ZMO0285, RND efflux system, outer membrane lipoprotein, NodT family, Zymomonas mobilis

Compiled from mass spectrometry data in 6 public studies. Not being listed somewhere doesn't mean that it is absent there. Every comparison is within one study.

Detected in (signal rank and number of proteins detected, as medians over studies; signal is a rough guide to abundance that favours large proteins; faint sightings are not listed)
cultured cells; #970 of 1600 (5 studies, 710 to 1100)

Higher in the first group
lignocellulose-derived inhibitors vs none, mid-glucose phase — xylose-utilizing Zymomonas mobilis 2032 cells fermenting synthetic hydrolysate — 3.9-fold (n=3)
lignocellulose-derived inhibitors vs none, late-glucose phase — xylose-utilizing Zymomonas mobilis 2032 cells fermenting synthetic hydrolysate — 4.3-fold (n=3)
lignocellulose-derived inhibitors vs none, early-xylose phase — xylose-utilizing Zymomonas mobilis 2032 cells fermenting synthetic hydrolysate — 3.9-fold (n=3)
lignocellulose-derived inhibitors vs none, late-xylose phase — xylose-utilizing Zymomonas mobilis 2032 cells fermenting synthetic hydrolysate — 4-fold (n=3)
cellobiose-adapted growth vs glucose growth — cell pellets of Zymomonas mobilis ZM4 expressing Caulobacter crescentus glycosyl hydrolase GH3 — 1.8-fold (n=3)
cellobiose-adapted growth vs glucose growth — extracellular fraction (culture supernatant) of Zymomonas mobilis ZM4 expressing Caulobacter crescentus glycosyl hydrolase GH3 — 2.3-fold (n=3)
sucrose-adapted growth vs glucose growth — extracellular fraction (culture supernatant) of Zymomonas mobilis ZM4 expressing Caulobacter crescentus glycosyl hydrolase GH3 — 1.8-fold (n=3)
25% hydrolysate vs minimal medium — Zymomonas mobilis ZM4 cultures grown anaerobically — 1.6-fold (n=3)
50% hydrolysate vs minimal medium — Zymomonas mobilis ZM4 cultures grown anaerobically — 2.1-fold (n=3)
100% hydrolysate vs minimal medium — Zymomonas mobilis ZM4 cultures grown anaerobically — 3.6-fold (n=3)
0.1 M isobutanol vs untreated minimal medium — Zymomonas mobilis ZM4 cultures grown anaerobically — 6.5-fold (n=4)
0.15 M isobutanol vs untreated minimal medium — Zymomonas mobilis ZM4 cultures grown anaerobically — 6.8-fold (n=4)